**Nxf1 (Nuclear RNA export factor 1), Rattus norvegicus**

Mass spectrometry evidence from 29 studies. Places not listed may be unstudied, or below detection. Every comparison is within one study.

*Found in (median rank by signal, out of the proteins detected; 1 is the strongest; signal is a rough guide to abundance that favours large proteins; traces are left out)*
* R28 cells  #450 of 4200 (1 study)
* heart primordium  #1400 of 7200 (1 study)
* INS-1 cells  #1300 of 5000 (1 study)
* primitive heart tube  #1700 of 7100 (1 study)
* thymus  #1200 of 3800 (1 study)
* INS-1 832/13 cells  #1200 of 3200 (1 study)
* spleen  #1200 of 2600 (1 study)
* INS-1E cells  #2600 of 10000 (1 study)
* spermatids  #1800 of 4200 (1 study)
* glomerulus  #2200 of 6200 (1 study)
* spermatocytes  #1900 of 4300 (1 study)
* testis  #2000 of 4200 (2 studies, 1400 to 2600)
* NR8383 cells  #2400 of 6000 (1 study)
* kidney tubules  #2400 of 5900 (1 study)
* astrocytes  #1900 of 3700 (1 study)
* ovary  #1600 of 2300 (1 study)
* RCS cells  #2000 of 3400 (1 study)
* neurointermediate lobe of pituitary  #3000 of 7400 (2 studies, 2400 to 3500)
* heart left ventricle  #2100 of 3400 (1 study)
* cortical neurons  #2500 of 4700 (1 study)
* Sertoli cells  #2500 of 4400 (1 study)
* lateral septum  #2300 of 3800 (1 study)
* bone marrow mesenchymal stromal cells  #3400 of 7300 (1 study)
* prostate  #2600 of 3900 (1 study)
* atrial cardiomyocytes  #2800 of 4400 (1 study)
* cultured neuronal cells  #3600 of 6300 (1 study)
* kidney  #3700 of 6200 (4 studies, 1500 to 5200)
* lung  #3400 of 5100 (3 studies, 1300 to 3500)
* heart  #4200 of 6700 (1 study)

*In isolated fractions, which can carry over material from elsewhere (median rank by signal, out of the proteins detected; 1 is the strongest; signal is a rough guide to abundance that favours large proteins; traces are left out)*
* INS-1E cells, nucleus  #310 of 9300 (1 study)
* spermatids, manchette  #480 of 1700 (1 study)
* L6 myoblasts, membranes  #1500 of 6200 (1 study)

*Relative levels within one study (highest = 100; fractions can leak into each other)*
* skeletal muscle 100, testis 88, kidney 51, lung 49
* fractions of INS-1E cells: nucleus 100, whole 5, membranes 1, cytoplasm 1

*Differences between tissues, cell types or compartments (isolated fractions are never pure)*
* Rattus norvegicus INS-1E cells | cytoplasm vs total lysate | 9.5x lower (n=3)
* Rattus norvegicus INS-1E cells | membrane fraction vs total lysate | 7.4x lower (n=3)
* Rattus norvegicus INS-1E cells | nucleus vs total lysate | 20x higher (n=3)
* Rattus norvegicus | leg muscle vs kidney | 2.1x higher (n=4)
* Rattus norvegicus | testis vs kidney | 1.7x higher (n=4)